**Drosophila melanogaster ssp3 LD01527p**

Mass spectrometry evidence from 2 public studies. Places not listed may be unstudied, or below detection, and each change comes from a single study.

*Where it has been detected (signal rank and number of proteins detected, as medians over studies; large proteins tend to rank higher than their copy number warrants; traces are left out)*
- testis: #850 of 5700 (1 study)
- prepupa: #4400 of 6900 (1 study)

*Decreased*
- Drosophila melanogaster prepupae; Lsp2 knockdown vs control: 1.6-fold (n=6)